== CYP4A11 (Cytochrome P450 4A11) in Homo sapiens [Q02928] ==

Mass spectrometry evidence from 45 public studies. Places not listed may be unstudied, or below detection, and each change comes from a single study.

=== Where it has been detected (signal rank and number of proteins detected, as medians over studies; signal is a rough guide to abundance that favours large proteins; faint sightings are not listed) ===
- primary hepatocytes  rank 220 of 4900 (3 studies, 150 to 630)
- hepatocytes  rank 240 of 3500 (7 studies, 62 to 450)
- liver  rank 320 of 4700 (20 studies, middle half 260 to 470)
- hepatocyte spheroids  rank 460 of 3200 (3 studies, 240 to 720)
- kidney tubulointerstitium  rank 690 of 6800 (1 study)
- kidney tubules  rank 620 of 5000 (1 study)
- kidney cortex  rank 880 of 4600 (2 studies, 510 to 1300)
- kidney  rank 840 of 3900 (5 studies, 630 to 1300)
- liver spheroids  rank 680 of 1500 (1 study)
- tubulointerstitium  rank 640 of 1300 (1 study)
- metastatic pancreatic ductal adenocarcinoma tumor  rank 3200 of 7000 (1 study)
- liver metastasis  rank 3500 of 7000 (1 study)

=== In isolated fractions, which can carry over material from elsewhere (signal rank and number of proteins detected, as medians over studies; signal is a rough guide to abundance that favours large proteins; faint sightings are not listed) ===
- liver, microsomes  rank 61 of 3800 (1 study)
- liver, low-speed pellet  rank 180 of 3600 (1 study)
- liver, RIPA-soluble fraction  rank 330 of 2200 (1 study)
- kidney tubulointerstitium, cellular fraction  rank 340 of 2000 (1 study)
- glomerulus, cellular fraction  rank 490 of 2300 (1 study)

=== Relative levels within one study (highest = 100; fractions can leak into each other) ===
- hepatocytes 100, Kupffer cells 3

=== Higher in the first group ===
- 3D spheroids of primary human hepatocytes; serum-free substitute vs fetal bovine serum at seeding, 3 weeks culture: 1.7× (n=4)
- fresh-frozen tumour tissue from patients with liver or bile duct cancers; hepatocellular carcinoma vs intrahepatic cholangiocarcinoma on normal liver: 5.1× (n=6)

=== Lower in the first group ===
- liver tissue from patients with hepatocellular carcinoma; hepatocellular carcinoma tumor vs adjacent non-tumor tissue: 9.5× (n=124)
- liver tissue of hepatocellular carcinoma patients; hepatocellular carcinoma tumor vs matched adjacent non-tumor tissue: 7.8× (n=8)
- formalin-fixed paraffin-embedded liver tissue from patients with hepatocellular carcinoma; lymphocyte-rich hepatocellular carcinoma vs adjacent normal tissue: 2.3× (n=13)
- immune cell-depleted cell pellets (tumor, hepatocyte and stromal cells) from liver tissue of patients with hepatocellular carcinoma; hepatocellular carcinoma tumor vs adjacent non-tumorous liver: 9.6× (n=29)
- RIPA-soluble protein fraction of human liver tissue; severe alcohol-related hepatitis vs healthy liver: 14× (n=11)
- RIPA-soluble protein fraction of human liver tissue; severe alcohol-related hepatitis vs alcohol-related cirrhosis: 5.6× (n=12)
- liver biopsies from adults; hepatocellular carcinoma vs healthy liver: 11× (n=3)

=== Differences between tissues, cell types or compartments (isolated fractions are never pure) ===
- Homo sapiens; hepatic stellate cells vs hepatocytes: quantified only in Hepatocytes (n=3)
- Homo sapiens; liver sinusoidal endothelial cells vs hepatocytes: quantified only in Hepatocytes (n=3)